Title: Protein composition of rat thymus (1 to 213 of 3834)

Thymus tissue was collected from rats in a study of FNC (azvudine), a cytidine nucleoside analogue used as an antiviral against HIV and SARS-CoV-2, and analysed by label-free LC-MS/MS. Control and treated animals are combined here to describe the thymus proteome as a whole. The thymus is where T cells develop, so most of its cells are immature thymocytes supported by an epithelial and stromal network.

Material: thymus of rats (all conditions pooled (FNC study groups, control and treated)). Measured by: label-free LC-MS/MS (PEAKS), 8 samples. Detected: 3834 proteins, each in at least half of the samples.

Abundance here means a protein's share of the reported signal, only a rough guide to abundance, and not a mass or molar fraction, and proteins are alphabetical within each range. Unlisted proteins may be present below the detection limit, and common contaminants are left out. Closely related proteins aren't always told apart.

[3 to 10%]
gene_name	protein_id	protein_name
H4c2	P62804	Histone H4

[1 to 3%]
gene	protein_id	description
Eef1a1	P62630	Elongation factor 1-alpha 1
Hsp90aa1	P82995	Heat shock protein HSP 90-alpha
Hsp90ab1	P34058	Heat shock protein HSP 90-beta
Hspa8	P63018	Heat shock cognate 71 kDa protein

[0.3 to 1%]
gene_name	accession	name
Aldoa	P05065	Fructose-bisphosphate aldolase A
Atp5f1b	G3V6D3	ATP synthase subunit beta
C3	M0RBF1	C3-beta-c
Cap1	Q08163	Adenylyl cyclase-associated protein 1
Cltc	F1M779	Clathrin heavy chain
Coro1a	Q91ZN1	Coronin-1A
Eef2	P05197	Elongation factor 2
Eno1	M0R5J4	2-phospho-D-glycerate hydro-lyase
Flna	C0JPT7	Filamin A
Gpi	Q6P6V0	Glucose-6-phosphate isomerase
Hmgb2	P52925	High mobility group protein B2
Hnrnpk	P61980	Heterogeneous nuclear ribonucleoprotein K
Hnrnpl	F1LQ48	Heterogeneous nuclear ribonucleoprotein L
Hnrnpu	Q6IMY8	Heterogeneous nuclear ribonucleoprotein U
Hspa5	P06761	Endoplasmic reticulum chaperone BiP
Krt18	Q5BJY9	Keratin, type I cytoskeletal 18
Ldha	B5DEN4	L-lactate dehydrogenase
Mdh1	O88989	Malate dehydrogenase, cytoplasmic
Mdh2	P04636	Malate dehydrogenase, mitochondrial
Pfn1	P62963	Profilin-1
Ppia	P10111	Peptidyl-prolyl cis-trans isomerase A
Q6PEC5	Q6PEC5	Sod_Cu domain-containing protein
Rack1	P63245	Small ribosomal subunit protein RACK1
Ran	P62828	GTP-binding nuclear protein Ran
Tpi1	P48500	Triosephosphate isomerase
Vcp	P46462	Transitional endoplasmic reticulum ATPase
Ywhae	P62260	14-3-3 protein epsilon
Ywhaz	P63102	14-3-3 protein zeta/delta

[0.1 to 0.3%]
gene	accession	protein_name
A0A0G2JY70	A0A0G2JY70	40S ribosomal protein S20
A1m	Q63041	Alpha-1-macroglobulin
Acat1	P17764	Acetyl-CoA acetyltransferase, mitochondrial
Aco2	Q9ER34	Aconitate hydratase, mitochondrial
Actbl2	D3ZRN3	Actin beta-like 2
Actn1	Q9Z1P2	Alpha-actinin-1
Actn4	A0A0G2K013	Alpha-actinin-4
Actr2	Q5M7U6	Actin-related protein 2
Actr3	Q4V7C7	Actin-related protein 3
Ada	Q920P6	Adenosine deaminase
Akr1b1	P07943	Aldo-keto reductase family 1 member B1
Anp32a	P49911	Acidic leucine-rich nuclear phosphoprotein 32 family member A
Anxa1	P07150	Annexin A1
Anxa2	Q07936	Annexin A2
Anxa3	P14669	Annexin A3
Arhgdia	Q5XI73	Rho GDP-dissociation inhibitor 1
Arhgdib	Q5M860	Rho GDP dissociation inhibitor beta
Arpc1b	O88656	Actin-related protein 2/3 complex subunit 1B
Arpc2	A0A0G2K9A2	Arp2/3 complex 34 kDa subunit
Atic	O35567	Bifunctional purine biosynthesis protein ATIC
Atp1a1	P06685	Sodium/potassium-transporting ATPase subunit alpha-1
Atp5f1a	F1LP05	ATP synthase subunit alpha
Ca2	P27139	Carbonic anhydrase 2
Calr	P18418	Calreticulin
Capzb	Q5XI32	F-actin-capping protein subunit beta
Cct2	Q5XIM9	T-complex protein 1 subunit beta
Cct3	Q6P502	T-complex protein 1 subunit gamma
Cct4	Q7TPB1	T-complex protein 1 subunit delta
Cct5	Q68FQ0	T-complex protein 1 subunit epsilon
Cct6a	Q3MHS9	Chaperonin containing Tcp1 subunit 6A (Zeta 1)
Cct7	D4AC23	T-complex protein 1 subunit eta
Cct8	D4ACB8	CCT-theta
Cfl1	P45592	Cofilin-1
Ckb	P07335	Creatine kinase B-type
Crip1	P63255	Cysteine-rich protein 1
Csrp1	P47875	Cysteine and glycine-rich protein 1
Cstb	P01041	Cystatin-B
Dbi	Q6TXF3	Acyl-CoA-binding protein
Ddb1	G3V8T4	DNA damage-binding protein 1
Ddx5	Q6AYI1	DEAD box protein 5
Dhx15	D3ZD97	RNA helicase
Dhx9	D4A9D6	DEAH box protein 9
Dpysl2	P47942	Dihydropyrimidinase-related protein 2
Dync1h1	M0R9X8	Cytoplasmic dynein 1 heavy chain 1
Dynll1	P63170	Dynein light chain 1, cytoplasmic
Eef1d	Q68FR9	Elongation factor 1-delta
Eef1g	Q68FR6	Elongation factor 1-gamma
Eif3a	Q1JU68	Eukaryotic translation initiation factor 3 subunit A
Eif4a1	Q6P3V8	RNA helicase
Eif5a	Q3T1J1	Eukaryotic translation initiation factor 5A-1
Eprs	A0A0G2JZI2	Glutamyl-tRNA synthetase
Fasn	P12785	Fatty acid synthase
Fubp1	Q32PX7	Far upstream element-binding protein 1
Ganab	D3ZAN3	Alpha glucosidase 2 alpha neutral subunit (Predicted)
Gdi2	P50399	Rab GDP dissociation inhibitor beta
Got2	P00507	Aspartate aminotransferase, mitochondrial
Gsn	Q68FP1	Gelsolin
Gstp1	B6DYQ7	GST class-pi
H1-5	D3ZBN0	Histone H1.5
H2az1	P0C0S7	Histone H2A.Z
Hcfc1	D3ZN95	Host cell factor 1
Hint1	P62959	Adenosine 5'-monophosphoramidase HINT1
Hnrnpa1	Q5I0M7	Helix-destabilizing protein
Hnrnpa3	Q6URK4	Heterogeneous nuclear ribonucleoprotein A3
Hnrnpd	Q9JJ54	Heterogeneous nuclear ribonucleoprotein D0
Hnrnpf	Q794E4	Heterogeneous nuclear ribonucleoprotein F
Hnrnph1	A0A0G2JTG7	Heterogeneous nuclear ribonucleoprotein H
Hnrnpm	F1LV13	Heterogeneous nuclear ribonucleoprotein M
Hpx	P20059	Hemopexin
Hsp90b1	A0A0A0MY09	Endoplasmin
Hspa9	P48721	Stress-70 protein, mitochondrial
Hspd1	A0A482IDN3	60 kDa chaperonin
Impdh2	E9PU28	Inosine-5'-monophosphate dehydrogenase 2
Iqgap1	G3V7Q7	IQ motif containing GTPase activating protein 1 (Predicted) isoform CRA_b
Khsrp	A0A0G2K2B3	Far upstream element-binding protein 2
Kpnb1	F2Z3Q8	Importin subunit beta-1
Krt8	Q10758	Keratin, type II cytoskeletal 8
Lcp1	Q5XI38	Lymphocyte cytosolic protein 1
Lmnb1	G3V7U4	Lamin-B1
LOC103692829	A0A0G2JXD0	60S ribosomal protein L9
Lta4h	P30349	Leukotriene A-4 hydrolase
M0R5K9	M0R5K9	40S ribosomal protein S18
Macroh2a1	Q02874	Core histone macro-H2A.1
Matr3	A0A0G2JSR7	Matrin-3
Mcm2	D3ZP96	DNA replication licensing factor MCM2
Mcm3	D3ZFP4	DNA replication licensing factor MCM3
Mcm4	G3V681	DNA replication licensing factor MCM4
Mcm5	B2GUX3	DNA replication licensing factor MCM5
Mcm6	A9CMB8	DNA replication licensing factor MCM6
Mcm7	Q1PS21	DNA replication licensing factor MCM7
Mif	A0A0F7RQL3	Macrophage migration inhibitory factor
Msn	A0A1W2Q6E9	Moesin
Mthfd1	P27653	C-1-tetrahydrofolate synthase, cytoplasmic
Myh9	G3V6P7	Myosin heavy polypeptide 9 non-muscle
Myl6	B2GV99	Myl6 protein
Ncl	P13383	Nucleolin
Nme2	P19804	Nucleoside diphosphate kinase B
Nono	Q5FVM4	Non-POU domain-containing octamer-binding protein
Pa2g4	Q6AYD3	Proliferation-associated protein 2G4
Pcna	P04961	Proliferating cell nuclear antigen
Pdia3	P11598	Protein disulfide-isomerase A3
Pebp1	P31044	Phosphatidylethanolamine-binding protein 1
Pfas	A0A0G2JTN4	Formylglycinamide ribonucleotide amidotransferase
Pgam1	P25113	Phosphoglycerate mutase 1
Pgk1	P16617	Phosphoglycerate kinase 1
Ppp2r1a	Q5XI34	Protein phosphatase 2 (Formerly 2A) regulatory subunit A (PR 65) alpha isoform isoform CRA_a
Prdx1	Q63716	Peroxiredoxin-1
Prdx2	A0A0G2JSH9	Peroxiredoxin-2
Prmt1	Q63009	Protein arginine N-methyltransferase 1
Prpf8	G3V6H2	Pre-mRNA processing factor 8 isoform CRA_a
Psap	Q6P7A4	Prosaposin
Psma1	P18420	Proteasome subunit alpha type-1
Psma5	Q6P9V6	Proteasome subunit alpha type
Psma6	P60901	Proteasome subunit alpha type-6
Psmb1	Q6PDW4	Proteasome subunit beta
Psmd2	Q4FZT9	26S proteasome non-ATPase regulatory subunit 2
Psmd5	G3V8G2	26S proteasome non-ATPase regulatory subunit 5
Psme1	Q6P9V7	Proteasome (Prosome macropain) activator subunit 1
Ptprc	P04157	Receptor-type tyrosine-protein phosphatase C
Rcc2	F1LVV4	Regulator of chromosome condensation 2
Rpl10a	P62907	Large ribosomal subunit protein uL1
Rpl11	Q4V8I6	60S ribosomal protein L11
Rpl15	P61314	Large ribosomal subunit protein eL15
Rpl18a	P62718	Large ribosomal subunit protein eL20
Rpl21	P20280	Large ribosomal subunit protein eL21
Rpl27	P61354	Large ribosomal subunit protein eL27
Rpl3	P21531	Large ribosomal subunit protein uL3
Rpl30	P62890	Large ribosomal subunit protein eL30
Rpl37a	A0A0H2UHU1	60S ribosomal protein L37a
Rpl4	Q6P3V9	60S ribosomal protein L4
Rpl5	P09895	Large ribosomal subunit protein uL18
Rpl6-ps1	F1LQS3	60S ribosomal protein L6
Rpl7	B0K031	60S ribosomal protein L7
Rpl8	P62919	Large ribosomal subunit protein uL2
Rplp0	P19945	Large ribosomal subunit protein uL10
Rps11	P62282	Small ribosomal subunit protein uS17
Rps12	Q6PDW1	40S ribosomal protein S12
Rps14	P13471	Small ribosomal subunit protein uS11
Rps15a	P62246	Small ribosomal subunit protein uS8
Rps16	P62250	Small ribosomal subunit protein uS9
Rps17	A0A0H2UHQ8	40S ribosomal protein S17
Rps23	P62268	Small ribosomal subunit protein uS12
Rps3a	P49242	Small ribosomal subunit protein eS1
Rps4x	A0A0H2UHX3	40S ribosomal protein S4
Rps8	B2RYR8	40S ribosomal protein S8
Rpsa	P38983	Small ribosomal subunit protein uS2
S100a8	P50115	Protein S100-A8
S100a9	P50116	Protein S100-A9
Satb1	Q5U2Y2	DNA-binding protein SATB
Sf3b1	G3V7T6	Splicing factor 3b subunit 1
Sf3b3	E9PT66	Splicing factor 3b subunit 3
Sfpq	Q4KM71	Splicing factor proline/glutamine rich (Polypyrimidine tract binding protein associated)
Snrnp200	M3ZCQ2	U5 small nuclear ribonucleoprotein 200 kDa helicase
Snrpd1	B2RZB7	Small nuclear ribonucleoprotein Sm D1
Sptbn1	G3V6S0	Spectrin beta chain
Srsf1	D4A9L2	Serine/arginine-rich splicing factor 1
Srsf7	D4A720	RCG61762 isoform CRA_d
Stip1	O35814	Stress-induced-phosphoprotein 1
Stmn1	P13668	Stathmin
Tcp1	P28480	T-complex protein 1 subunit alpha
Thy1	P01830	Thy-1 membrane glycoprotein
Tln1	G3V852	RCG55135 isoform CRA_b
Tmpo	Q62733	Lamina-associated polypeptide 2, isoform beta
Top2a	A0A0G2JWP8	DNA topoisomerase 2
Tra2b	P62997	Transformer-2 protein homolog beta
Trim28	O08629	Transcription intermediary factor 1-beta
Tubb5	P69897	Tubulin beta-5 chain
Txn	P11232	Thioredoxin
Uba1	Q5U300	Ubiquitin-like modifier-activating enzyme 1
Ube2i	P63281	SUMO-conjugating enzyme UBC9
Vim	P31000	Vimentin
Wdr1	Q5RKI0	WD repeat-containing protein 1
Ywhab	P35213	14-3-3 protein beta/alpha

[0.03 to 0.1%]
gene	accession	protein_name
Aldh2	P11884	Aldehyde dehydrogenase, mitochondrial
Cdc42	Q8CFN2	Cell division control protein 42 homolog
Ezr	A0A0G2K890	Ezrin
Mki67	D4A0Y6	Marker of proliferation Ki-67
Prpf19	Q9JMJ4	Pre-mRNA-processing factor 19
Rac2	Q5U1Y2	Rac family small GTPase 2
Rpl23a	P62752	Large ribosomal subunit protein uL23

Alongside histone H4, the most abundant proteins include leukocyte cytoskeletal proteins such as coronin-1A and L-plastin, plus the chromatin protein HMGB2, consistent with tissue packed with proliferating lymphocytes. Keratin 18 is likely to come from the thymic epithelial network. Complement C3 mainly reflects blood plasma retained in the tissue. Values are each protein's share of the total protein signal, not absolute amounts.